== Effect of the deubiquitinase inhibitor PR-619 on proteins captured by an OTULIN activity-based probe in human Jurkat T-cell lysates ==

A biotinylated activity-based probe that couples covalently to the active site of the linear-ubiquitin deubiquitinase OTULIN was used to pull down OTULIN and its partners from ATP-depleted Jurkat T-cell lysates. Before the probe was added, lysates were treated with PR-619 or left untreated. PR-619 is a broad-spectrum cysteine deubiquitinase inhibitor that blocks OTULIN from reacting with the probe. Proteins that drop with the inhibitor are candidates for binding the probe through active OTULIN rather than through the probe's ubiquitin.

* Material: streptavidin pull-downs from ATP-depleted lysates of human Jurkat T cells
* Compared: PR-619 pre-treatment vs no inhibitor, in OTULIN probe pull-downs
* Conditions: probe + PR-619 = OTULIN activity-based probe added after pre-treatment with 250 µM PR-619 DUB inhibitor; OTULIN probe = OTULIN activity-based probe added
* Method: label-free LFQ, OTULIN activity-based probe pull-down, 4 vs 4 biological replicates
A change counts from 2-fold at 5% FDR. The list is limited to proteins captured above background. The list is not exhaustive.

Of 818 proteins compared, 2 were higher and 6 lower in “probe + PR-619” than in “OTULIN probe”.

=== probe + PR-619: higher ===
Symbol	Description	Factor	Same direction in
VCP	Transitional endoplasmic reticulum ATPase	4.7×	4/4
NSFL1C	NSFL1 cofactor p47	3.3×	4/4

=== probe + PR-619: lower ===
Symbol	Protein name	Factor	Same direction in
OTULIN	Ubiquitin thioesterase otulin	180×	4/4
SNX27	Sorting nexin-27	12×	4/4
BRAP	BRCA1-associated protein	3.8×	4/4
WRNIP1	ATPase WRNIP1	2.9×	4/4

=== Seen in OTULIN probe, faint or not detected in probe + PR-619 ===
Gene	Protein name	Replicates detected
RNF31	E3 ubiquitin-protein ligase RNF31	4/4
NUB1	NEDD8 ultimate buster 1	4/4

OTULIN falls steeply with the inhibitor, as expected when its active site is blocked. SNX27 and the LUBAC subunit HOIP (RNF31) also drop, consistent with their capture depending on OTULIN. PR-619 inhibits many deubiquitinases, so some other shifts, such as the rise of VCP and its cofactor p47, may reflect effects on other enzymes or on the ubiquitin-binding proteins that attach to the probe.